**6-phosphogluconolactonase (PGLS), Canis lupus [E2RLQ6]**

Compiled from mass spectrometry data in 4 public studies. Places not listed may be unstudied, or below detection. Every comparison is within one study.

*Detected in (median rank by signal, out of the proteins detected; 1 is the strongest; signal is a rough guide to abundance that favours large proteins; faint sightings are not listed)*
- mammary tumor [#280 of 2000 (1 study)]
- MDCK cells (Canis lupus familiaris with Influenza A virus) [#440 of 1300 (1 study)]
- endothelial colony-forming cells [#1000 of 7200 (1 study)]
- SI-6 cells (Canis lupus familiaris with Influenza A virus) [#520 of 1300 (1 study)]

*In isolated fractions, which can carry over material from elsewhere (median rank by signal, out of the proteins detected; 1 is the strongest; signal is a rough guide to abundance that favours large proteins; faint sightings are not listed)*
- proximal colon, mucus [#770 of 3200 (1 study)]
- distal colon, mucus [#940 of 3600 (1 study)]
- jejunum, mucus [#1000 of 3500 (1 study)]